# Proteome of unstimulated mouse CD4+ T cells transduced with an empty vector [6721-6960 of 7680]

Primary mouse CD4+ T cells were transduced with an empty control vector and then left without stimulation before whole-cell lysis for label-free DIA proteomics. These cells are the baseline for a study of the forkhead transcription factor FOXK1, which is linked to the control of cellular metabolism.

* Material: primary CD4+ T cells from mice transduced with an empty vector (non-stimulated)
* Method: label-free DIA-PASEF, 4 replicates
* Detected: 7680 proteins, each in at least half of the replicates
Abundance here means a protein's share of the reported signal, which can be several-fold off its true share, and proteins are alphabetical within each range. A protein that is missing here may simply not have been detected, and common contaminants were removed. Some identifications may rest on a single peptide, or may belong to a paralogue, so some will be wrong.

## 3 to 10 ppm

* A630001G21Rik
* Abca3
* Abcb11
* Abtb2
* Accs
* Adprm
* Akt1s1
* Alg13
* Alg6
* Als2
* Ampd3
* Anapc11
* Ankib1
* Ap5m1
* Apex2
* Appl2
* Arln
* Armc7
* As3mt
* Asnsd1
* Asxl2
* Atg2a
* Atp6v1f
* Atpsckmt
* Bcl2l14
* Bcl3
* Bltp2
* Cables2
* Camsap1
* Casp9
* Ccdc92
* Ccne1
* Cd8b
* Cebpb
* Cemip2
* Cep131
* Cep170b
* Cers6
* Cfap418
* Cfap97
* Chchd10
* Chpf2
* Cibar1
* Clcn4
* Cmc4
* Cmip
* Cnnm4
* Coa8
* Cox10
* Cox19
* Cpn1
* Crls1
* Crtap
* D17h6s53e
* Dapk3
* Dipk1a
* Dmac2l
* Dna2
* Dop1a
* Dtx2
* Edem1
* Edrf1
* Eif1b
* Eif2ak4
* Elof1
* Entpd4
* Erf
* Eri3
* Fam120c
* Fbn1
* Fbxl15
* Fbxl3
* Fbxl4
* Fbxl6
* Fbxw17
* Fhl1
* Fitm2
* Galnt4
* Gm6710
* Gorasp1
* Gpatch2
* Gpr180
* Gpsm1
* Gpt2
* Gstt1
* Gtpbp8
* Herpud2
* Hexim2
* Hide1
* Hivep3
* Hps1
* Ice1
* Icmt
* Igf1
* Il10rb
* Il27ra
* Il6st
* Ilrun
* Jmjd8
* Kif1c
* Klf16
* Klhl42
* Klrd1
* Kmt2e
* Lamc1
* Lcor
* Limk1
* Lnx2
* Lrp10
* Lsr
* Lyrm7
* Lysmd1
* Man2a2
* Map3k20
* Mapk8ip3
* Maskbp3
* Mdm1
* Med19
* Med31
* Mettl21A
* Miga2
* Milr1
* Mknk2
* Mprip
* Mrps36
* Mtrf1
* Myadm
* Mybl2
* Myo1e
* Naaa
* Narf
* Ncoa7
* Ndst1
* Nek4
* Nfat5
* Nfkbie
* Nrn1
* Ogfod2
* Oit3
* P3h1
* Paat
* Pank3
* Parvb
* Pdf
* Pgap1
* Pglyrp2
* Piezo1
* Pigg
* Pign
* Pik3r5
* Pip5k1c
* Pitpnm2
* Plagl2
* Plcb3
* Plxdc2
* Pnpla6
* Pnpla7
* Polg2
* Polr1h
* Polr3d
* Pomk
* Ppp1r13b
* Prepl
* Prnp
* Prorp
* Prune2
* Ptcd1
* Ptgir
* Q91WD4 (UPF0415 protein C7orf25 homolog)
* Q9CRW3 (UPF0538 protein C2orf76 homolog)
* Rbsn
* Rexo1
* Rmi1
* Rnft1
* RO60
* Rreb1
* Rsrp1
* Rtel1
* Rufy3
* Rusc1
* S100a16
* Sec14l1
* Sec61a2
* Setd1b
* Setdb2
* Sfmbt1
* Shpk
* Sirt3
* Slc2a6
* Slc39a10
* Slc9a8
* Smpdl3b
* Snapc5
* Snx25
* Snx4
* Spata2
* Spred2
* St6galnac4
* Stard3
* Stil
* Stk3
* Taf9b
* Tbc1d20
* Tbc1d2b
* Tbc1d7
* Tbc1d8b
* Tigd2
* Tjp2
* Tmem263
* Tmem41a
* Tnfrsf26
* Tnfsf4
* Tom1l2
* Top3a
* Tor4a
* Trit1
* Tsr3
* Tti2
* Ttyh3
* Txndc16
* Urgcp
* Usp12
* Usp37
* Wdr41
* Wls
* Xaf1
* Zbtb21
* Zcchc2
* Zfand3
* Zfp236
* Zfp266
* Zfp646
* Zfyve27
* Zmat5
* Zmiz2
* Znf146
* Znf263
* Znf639
* Znhit1
* Zranb3